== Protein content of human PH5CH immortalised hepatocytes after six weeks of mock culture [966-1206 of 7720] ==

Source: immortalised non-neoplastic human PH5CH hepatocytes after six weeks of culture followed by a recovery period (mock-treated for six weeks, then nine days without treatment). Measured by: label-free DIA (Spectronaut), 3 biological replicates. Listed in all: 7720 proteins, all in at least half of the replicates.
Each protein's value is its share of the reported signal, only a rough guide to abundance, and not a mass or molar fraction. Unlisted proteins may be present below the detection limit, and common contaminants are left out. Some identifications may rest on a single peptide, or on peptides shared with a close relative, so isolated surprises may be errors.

  TP53BP1 (TP53-binding protein 1) [Q12888] [120 ppm]
  HMGB2 (High mobility group protein B2) [P26583] [120 ppm]
  TIAL1 (Nucleolysin TIAR) [Q01085] [120 ppm]
  POLE3 (DNA polymerase epsilon subunit 3) [Q9NRF9] [120 ppm]
  LSM7 (U6 snRNA-associated Sm-like protein LSm7) [Q9UK45] [120 ppm]
  BRPF3 (Bromodomain and PHD finger-containing protein 3) [Q9ULD4] [110 ppm]
  PSMC5 (26S proteasome regulatory subunit 8) [P62195] [110 ppm]
  AFG3L2 (Mitochondrial inner membrane m-AAA protease component AFG3L2) [Q9Y4W6] [110 ppm]
  KPNA3 (Importin subunit alpha-4) [O00505] [110 ppm]
  DNAJC8 (DnaJ homolog subfamily C member 8) [O75937] [110 ppm]
  TNKS1BP1 (182 kDa tankyrase-1-binding protein) [Q9C0C2] [110 ppm]
  SLC25A11 (Mitochondrial 2-oxoglutarate/malate carrier protein) [Q02978] [110 ppm]
  GSN (Gelsolin) [P06396] [110 ppm]
  LAS1L (Ribosomal biogenesis protein LAS1L) [Q9Y4W2] [110 ppm]
  USP10 (Ubiquitin carboxyl-terminal hydrolase 10) [Q14694] [110 ppm]
  EIF3J (Eukaryotic translation initiation factor 3 subunit J) [O75822] [110 ppm]
  CREB1 (Cyclic AMP-responsive element-binding protein 1) [P16220] [110 ppm]
  EPHA2 (Ephrin type-A receptor 2) [P29317] [110 ppm]
  GNA11 (Guanine nucleotide-binding protein subunit alpha-11) [P29992] [110 ppm]
  SON (Protein SON) [P18583] [110 ppm]
  PPID (Peptidyl-prolyl cis-trans isomerase D) [Q08752] [110 ppm]
  B2M (Beta-2-microglobulin) [P61769] [110 ppm]
  PSIP1 (PC4 and SFRS1-interacting protein) [O75475] [110 ppm]
  NOMO2 (BOS complex subunit NOMO2) [Q5JPE7] [110 ppm]
  IK (Protein Red) [Q13123] [110 ppm]
  PGP (Glycerol-3-phosphate phosphatase) [A6NDG6] [110 ppm]
  PNPT1 (Polyribonucleotide nucleotidyltransferase 1, mitochondrial) [Q8TCS8] [110 ppm]
  PPP1R14B (Protein phosphatase 1 regulatory subunit 14B) [Q96C90] [110 ppm]
  SERPINB8 (Serpin B8) [P50452] [110 ppm]
  PGM2 (Phosphopentomutase) [Q96G03] [110 ppm]
  EDC4 (Enhancer of mRNA-decapping protein 4) [Q6P2E9] [110 ppm]
  USP7 (Ubiquitin carboxyl-terminal hydrolase 7) [Q93009] [110 ppm]
  USO1 (General vesicular transport factor p115) [O60763] [110 ppm]
  TOMM70 (Mitochondrial import receptor subunit TOM70) [O94826] [110 ppm]
  DNAJA2 (DnaJ homolog subfamily A member 2) [O60884] [110 ppm]
  SNX2 (Sorting nexin-2) [O60749] [110 ppm]
  IPO4 (Importin-4) [Q8TEX9] [110 ppm]
  SSR3 (Translocon-associated protein subunit gamma) [Q9UNL2] [110 ppm]
  MAD2L1 (Mitotic spindle assembly checkpoint protein MAD2A) [Q13257] [110 ppm]
  KLC2 (Kinesin light chain 2) [Q9H0B6] [110 ppm]
  ACTR2 (Actin-related protein 2) [P61160] [110 ppm]
  ANXA7 (Annexin A7) [P20073] [110 ppm]
  NRDC (Nardilysin) [O43847] [110 ppm]
  SNRPA (U1 small nuclear ribonucleoprotein A) [P09012] [110 ppm]
  LUC7L2 (Putative RNA-binding protein Luc7-like 2) [Q9Y383] [110 ppm]
  PDHB (Pyruvate dehydrogenase E1 component subunit beta, mitochondrial) [P11177] [110 ppm]
  ASNS (Asparagine synthetase [glutamine-hydrolyzing]) [P08243] [110 ppm]
  AP2M1 (AP-2 complex subunit mu) [Q96CW1] [110 ppm]
  PPM1G (Protein phosphatase 1G) [O15355] [110 ppm]
  RPS27 (Small ribosomal subunit protein eS27) [P42677] [110 ppm]
  CCDC124 (Coiled-coil domain-containing protein 124) [Q96CT7] [110 ppm]
  PSMG1 (Proteasome assembly chaperone 1) [O95456] [110 ppm]
  CCAR1 (Cell division cycle and apoptosis regulator protein 1) [Q8IX12] [110 ppm]
  IDH3A (Isocitrate dehydrogenase [NAD] subunit alpha, mitochondrial) [P50213] [110 ppm]
  SSR4 (Translocon-associated protein subunit delta) [P51571] [110 ppm]
  CLTA (Clathrin light chain A) [P09496] [110 ppm]
  ACP1 (Low molecular weight phosphotyrosine protein phosphatase) [P24666] [110 ppm]
  SEC22B (Vesicle-trafficking protein SEC22b) [O75396] [110 ppm]
  ACOT9 (Acyl-coenzyme A thioesterase 9, mitochondrial) [Q9Y305] [110 ppm]
  NARS1 (Asparagine--tRNA ligase, cytoplasmic) [O43776] [110 ppm]
  SQSTM1 (Sequestosome-1) [Q13501] [110 ppm]
  SDHA (Succinate dehydrogenase [ubiquinone] flavoprotein subunit, mitochondrial) [P31040] [110 ppm]
  EPS8L2 (Epidermal growth factor receptor kinase substrate 8-like protein 2) [Q9H6S3] [110 ppm]
  PSMF1 (Proteasome inhibitor PI31 subunit) [Q92530] [110 ppm]
  CARHSP1 (Calcium-regulated heat-stable protein 1) [Q9Y2V2] [110 ppm]
  SRI (Sorcin) [P30626] [110 ppm]
  FLII (Protein flightless-1 homolog) [Q13045] [110 ppm]
  YTHDF2 (YTH domain-containing family protein 2) [Q9Y5A9] [110 ppm]
  UBE2S (Ubiquitin-conjugating enzyme E2 S) [Q16763] [110 ppm]
  LCP1 (Plastin-2) [P13796] [110 ppm]
  C1QBP (Complement component 1 Q subcomponent-binding protein, mitochondrial) [Q07021] [110 ppm]
  KNL1 (Outer kinetochore KNL1 complex subunit KNL1) [Q8NG31] [110 ppm]
  HGH1 (Protein HGH1 homolog) [Q9BTY7] [110 ppm]
  GFM1 (Elongation factor G, mitochondrial) [Q96RP9] [110 ppm]
  UFD1 (Ubiquitin recognition factor in ER-associated degradation protein 1) [Q92890] [110 ppm]
  NCAPD2 (Condensin complex subunit 1) [Q15021] [110 ppm]
  PMM2 (Phosphomannomutase 2) [O15305] [110 ppm]
  EIF3L (Eukaryotic translation initiation factor 3 subunit L) [Q9Y262] [110 ppm]
  ETFA (Electron transfer flavoprotein subunit alpha, mitochondrial) [P13804] [110 ppm]
  AIMP1 (Aminoacyl tRNA synthase complex-interacting multifunctional protein 1) [Q12904] [110 ppm]
  ARHGDIB (Rho GDP-dissociation inhibitor 2) [P52566] [110 ppm]
  GFUS (GDP-L-fucose synthase) [Q13630] [110 ppm]
  NAXE (NAD(P)H-hydrate epimerase) [Q8NCW5] [110 ppm]
  LARP4 (La-related protein 4) [Q71RC2] [110 ppm]
  H1-0 (Histone H1.0) [P07305] [110 ppm]
  TMEM43 (Transmembrane protein 43) [Q9BTV4] [110 ppm]
  PRPF40A (Pre-mRNA-processing factor 40 homolog A) [O75400] [110 ppm]
  BTF3 (Transcription factor BTF3) [P20290] [110 ppm]
  SCP2 (Sterol carrier protein 2) [P22307] [110 ppm]
  BOLA2 (BolA-like protein 2) [Q9H3K6] [110 ppm]
  HSD17B4 (Peroxisomal multifunctional enzyme type 2) [P51659] [110 ppm]
  PPP1R7 (Protein phosphatase 1 regulatory subunit 7) [Q15435] [110 ppm]
  RTF1 (RNA polymerase-associated protein RTF1 homolog) [Q92541] [110 ppm]
  PLOD3 (Multifunctional procollagen lysine hydroxylase and glycosyltransferase LH3) [O60568] [110 ppm]
  RFC2 (Replication factor C subunit 2) [P35250] [110 ppm]
  POLR2E (DNA-directed RNA polymerases I, II, and III subunit RPABC1) [P19388] [110 ppm]
  GSR (Glutathione reductase, mitochondrial) [P00390] [110 ppm]
  PHF5A (PHD finger-like domain-containing protein 5A) [Q7RTV0] [100 ppm]
  MRPS28 (Small ribosomal subunit protein bS1m) [Q9Y2Q9] [100 ppm]
  ADSL (Adenylosuccinate lyase) [P30566] [100 ppm]
  RRP15 (RRP15-like protein) [Q9Y3B9] [100 ppm]
  MSH2 (DNA mismatch repair protein Msh2) [P43246] [100 ppm]
  RAP1GDS1 (Rap1 GTPase-GDP dissociation stimulator 1) [P52306] [100 ppm]
  PGRMC1 (Membrane-associated progesterone receptor component 1) [O00264] [100 ppm]
  TSN (Translin) [Q15631] [100 ppm]
  RAB6A (Ras-related protein Rab-6A) [P20340] [100 ppm]
  ZC3HAV1 (Zinc finger CCCH-type antiviral protein 1) [Q7Z2W4] [100 ppm]
  ACTR1A (Alpha-centractin) [P61163] [100 ppm]
  SLC25A13 (Electrogenic aspartate/glutamate antiporter SLC25A13, mitochondrial) [Q9UJS0] [100 ppm]
  DYNC1LI2 (Cytoplasmic dynein 1 light intermediate chain 2) [O43237] [100 ppm]
  CD2AP (CD2-associated protein) [Q9Y5K6] [100 ppm]
  CLTB (Clathrin light chain B) [P09497] [100 ppm]
  NEU1 (Sialidase-1) [Q99519] [100 ppm]
  TM9SF4 (Transmembrane 9 superfamily member 4) [Q92544] [100 ppm]
  NSDHL (Sterol-4-alpha-carboxylate 3-dehydrogenase, decarboxylating) [Q15738] [100 ppm]
  GNL3 (Guanine nucleotide-binding protein-like 3) [Q9BVP2] [100 ppm]
  TOMM34 (Mitochondrial import receptor subunit TOM34) [Q15785] [100 ppm]
  FBL (rRNA 2'-O-methyltransferase fibrillarin) [P22087] [100 ppm]
  DDX42 (ATP-dependent RNA helicase DDX42) [Q86XP3] [100 ppm]
  ANLN (Anillin) [Q9NQW6] [100 ppm]
  NEDD8 (Ubiquitin-like protein NEDD8) [Q15843] [100 ppm]
  TIPRL (TIP41-like protein) [O75663] [100 ppm]
  DARS2 (Aspartate--tRNA ligase, mitochondrial) [Q6PI48] [100 ppm]
  ZNF444 (Zinc finger protein 444) [Q8N0Y2] [100 ppm]
  TRMT10C (tRNA methyltransferase 10 homolog C) [Q7L0Y3] [100 ppm]
  HEXB (Beta-hexosaminidase subunit beta) [P07686] [100 ppm]
  CDC73 (Parafibromin) [Q6P1J9] [100 ppm]
  RGPD8 (RANBP2-like and GRIP domain-containing protein 8) [O14715] [100 ppm]
  ZMPSTE24 (CAAX prenyl protease 1 homolog) [O75844] [100 ppm]
  DHFR (Dihydrofolate reductase) [P00374] [100 ppm]
  ADH5 (Alcohol dehydrogenase class-3) [P11766] [100 ppm]
  OCIAD1 (OCIA domain-containing protein 1) [Q9NX40] [100 ppm]
  EBNA1BP2 (Probable rRNA-processing protein EBP2) [Q99848] [100 ppm]
  TAPBP (Tapasin) [O15533] [100 ppm]
  CRYZ (Quinone oxidoreductase) [Q08257] [100 ppm]
  TXN (Thioredoxin) [P10599] [100 ppm]
  SGTA (Small glutamine-rich tetratricopeptide repeat-containing protein alpha) [O43765] [100 ppm]
  PSMD14 (26S proteasome non-ATPase regulatory subunit 14) [O00487] [100 ppm]
  VDAC3 (Non-selective voltage-gated ion channel VDAC3) [Q9Y277] [100 ppm]
  NHERF1 (Na(+)/H(+) exchange regulatory cofactor NHE-RF1) [O14745] [100 ppm]
  GPX8 (Probable glutathione peroxidase 8) [Q8TED1] [100 ppm]
  KTN1 (Kinectin) [Q86UP2] [100 ppm]
  PDAP1 (28 kDa heat- and acid-stable phosphoprotein) [Q13442] [100 ppm]
  FHL2 (Four and a half LIM domains protein 2) [Q14192] [100 ppm]
  PAFAH1B1 (Platelet-activating factor acetylhydrolase IB subunit beta) [P43034] [99 ppm]
  MAPT (Microtubule-associated protein tau) [P10636] [99 ppm]
  ACO2 (Aconitate hydratase, mitochondrial) [Q99798] [99 ppm]
  PCYT1B (Choline-phosphate cytidylyltransferase B) [Q9Y5K3] [99 ppm]
  ARPC1B (Actin-related protein 2/3 complex subunit 1B) [O15143] [99 ppm]
  SYPL1 (Synaptophysin-like protein 1) [Q16563] [99 ppm]
  ANKHD1 (Ankyrin repeat and KH domain-containing protein 1) [Q8IWZ3] [99 ppm]
  ARHGAP17 (Rho GTPase-activating protein 17) [Q68EM7] [99 ppm]
  RHEB (GTP-binding protein Rheb) [Q15382] [99 ppm]
  PIN1 (Peptidyl-prolyl cis-trans isomerase NIMA-interacting 1) [Q13526] [98 ppm]
  SRP68 (Signal recognition particle subunit SRP68) [Q9UHB9] [98 ppm]
  CEBPE (CCAAT/enhancer-binding protein epsilon) [Q15744] [98 ppm]
  PLOD2 (Procollagen-lysine,2-oxoglutarate 5-dioxygenase 2) [O00469] [98 ppm]
  DNAJA3 (DnaJ homolog subfamily A member 3, mitochondrial) [Q96EY1] [98 ppm]
  DAD1 (Dolichyl-diphosphooligosaccharide--protein glycosyltransferase subunit DAD1) [P61803] [98 ppm]
  UFM1 (Ubiquitin-fold modifier 1) [P61960] [98 ppm]
  TWF1 (Twinfilin-1) [Q12792] [97 ppm]
  NCEH1 (Neutral cholesterol ester hydrolase 1) [Q6PIU2] [97 ppm]
  MOB1A (MOB kinase activator 1A) [Q9H8S9] [97 ppm]
  LETM1 (Mitochondrial proton/calcium exchanger protein) [O95202] [97 ppm]
  MOGS (Mannosyl-oligosaccharide glucosidase) [Q13724] [96 ppm]
  IDE (Insulin-degrading enzyme) [P14735] [96 ppm]
  FXR1 (RNA-binding protein FXR1) [P51114] [96 ppm]
  LGALS3BP (Galectin-3-binding protein) [Q08380] [96 ppm]
  THOP1 (Thimet oligopeptidase) [P52888] [96 ppm]
  TMED9 (Transmembrane emp24 domain-containing protein 9) [Q9BVK6] [96 ppm]
  DDX47 (Probable ATP-dependent RNA helicase DDX47) [Q9H0S4] [96 ppm]
  QSOX1 (Sulfhydryl oxidase 1) [O00391] [96 ppm]
  DDX6 (Probable ATP-dependent RNA helicase DDX6) [P26196] [96 ppm]
  TRAPPC3 (Trafficking protein particle complex subunit 3) [O43617] [95 ppm]
  SLC2A1 (Solute carrier family 2, facilitated glucose transporter member 1) [P11166] [95 ppm]
  DNAJA1 (DnaJ homolog subfamily A member 1) [P31689] [95 ppm]
  TAX1BP3 (Tax1-binding protein 3) [O14907] [95 ppm]
  UBE2T (Ubiquitin-conjugating enzyme E2 T) [Q9NPD8] [95 ppm]
  DDX18 (ATP-dependent RNA helicase DDX18) [Q9NVP1] [95 ppm]
  OGA (Protein O-GlcNAcase) [O60502] [95 ppm]
  SERPINB6 (Serpin B6) [P35237] [95 ppm]
  RPRD1B (Regulation of nuclear pre-mRNA domain-containing protein 1B) [Q9NQG5] [94 ppm]
  IMPA1 (Inositol monophosphatase 1) [P29218] [94 ppm]
  SURF4 (Surfeit locus protein 4) [O15260] [94 ppm]
  CTNNBL1 (Beta-catenin-like protein 1) [Q8WYA6] [94 ppm]
  GCA (Grancalcin) [P28676] [94 ppm]
  ADISSP (Adipose-secreted signaling protein) [Q9GZN8] [94 ppm]
  GINS3 (DNA replication complex GINS protein PSF3) [Q9BRX5] [94 ppm]
  SCRIB (Protein scribble homolog) [Q14160] [94 ppm]
  TOR1AIP1 (Torsin-1A-interacting protein 1) [Q5JTV8] [94 ppm]
  STOML2 (Stomatin-like protein 2, mitochondrial) [Q9UJZ1] [93 ppm]
  EIF2S3B (Eukaryotic translation initiation factor 2 subunit 3B) [Q2VIR3] [93 ppm]
  BRIX1 (Ribosome biogenesis protein BRX1 homolog) [Q8TDN6] [93 ppm]
  NUCKS1 (Nuclear ubiquitous casein and cyclin-dependent kinase substrate 1) [Q9H1E3] [93 ppm]
  RANBP2 (E3 SUMO-protein ligase RanBP2) [P49792] [93 ppm]
  ATP5PB (ATP synthase peripheral stalk subunit b, mitochondrial) [P24539] [93 ppm]
  LSM5 (U6 snRNA-associated Sm-like protein LSm5) [Q9Y4Y9] [93 ppm]
  RASSF8 (Ras association domain-containing protein 8) [Q8NHQ8] [93 ppm]
  CTBP2 (C-terminal-binding protein 2) [P56545] [93 ppm]
  ACTR1B (Beta-centractin) [P42025] [92 ppm]
  PSMD1 (26S proteasome non-ATPase regulatory subunit 1) [Q99460] [92 ppm]
  DNAAF5 (Dynein axonemal assembly factor 5) [Q86Y56] [92 ppm]
  TIMM44 (Mitochondrial import inner membrane translocase subunit TIM44) [O43615] [92 ppm]
  CHERP (Calcium homeostasis endoplasmic reticulum protein) [Q8IWX8] [92 ppm]
  SHFL (Shiftless antiviral inhibitor of ribosomal frameshifting protein) [Q9NUL5] [92 ppm]
  S100A10 (Protein S100-A10) [P60903] [92 ppm]
  NUP98 (Nuclear pore complex protein Nup98-Nup96) [P52948] [92 ppm]
  NCLN (BOS complex subunit NCLN) [Q969V3] [92 ppm]
  PSMD3 (26S proteasome non-ATPase regulatory subunit 3) [O43242] [92 ppm]
  TM9SF3 (Transmembrane 9 superfamily member 3) [Q9HD45] [92 ppm]
  PSMA2 (Proteasome subunit alpha type-2) [P25787] [92 ppm]
  DPYSL3 (Dihydropyrimidinase-related protein 3) [Q14195] [92 ppm]
  PALS2 (Protein PALS2) [Q9NZW5] [92 ppm]
  EMC1 (ER membrane protein complex subunit 1) [Q8N766] [91 ppm]
  TYMS (Thymidylate synthase) [P04818] [91 ppm]
  APEH (Acylamino-acid-releasing enzyme) [P13798] [91 ppm]
  BCL2L1 (Bcl-2-like protein 1) [Q07817] [91 ppm]
  SNRPD1 (Small nuclear ribonucleoprotein Sm D1) [P62314] [91 ppm]
  SNW1 (SNW domain-containing protein 1) [Q13573] [91 ppm]
  DIAPH1 (Protein diaphanous homolog 1) [O60610] [91 ppm]
  NXF1 (Nuclear RNA export factor 1) [Q9UBU9] [91 ppm]
  SWAP70 (Switch-associated protein 70) [Q9UH65] [91 ppm]
  POTEJ (POTE ankyrin domain family member J) [P0CG39] [90 ppm]
  C3 (Complement C3) [P01024] [90 ppm]
  PSMB4 (Proteasome subunit beta type-4) [P28070] [90 ppm]
  FOXK1 (Forkhead box protein K1) [P85037] [90 ppm]
  LTA4H (Leukotriene A-4 hydrolase) [P09960] [90 ppm]
  ATP6V1C1 (V-type proton ATPase subunit C 1) [P21283] [90 ppm]
  POP1 (Ribonucleases P/MRP protein subunit POP1) [Q99575] [90 ppm]
  SPC24 (Kinetochore protein Spc24) [Q8NBT2] [90 ppm]
  NUMA1 (Nuclear mitotic apparatus protein 1) [Q14980] [89 ppm]
  BLVRA (Biliverdin reductase A) [P53004] [89 ppm]
  SART1 (U4/U6.U5 tri-snRNP-associated protein 1) [O43290] [89 ppm]
  PQBP1 (Polyglutamine-binding protein 1) [O60828] [89 ppm]
  ABCA13 (ATP-binding cassette sub-family A member 13) [Q86UQ4] [89 ppm]
  NCBP1 (Nuclear cap-binding protein subunit 1) [Q09161] [89 ppm]
  SMARCA5 (SWI/SNF-related matrix-associated actin-dependent regulator of chromatin subfamily A member 5) [O60264] [89 ppm]
  KPNA4 (Importin subunit alpha-3) [O00629] [89 ppm]
  RPL38 (Large ribosomal subunit protein eL38) [P63173] [89 ppm]
  CUL4B (Cullin-4B) [Q13620] [89 ppm]
  NDUFA4 (Cytochrome c oxidase subunit NDUFA4) [O00483] [89 ppm]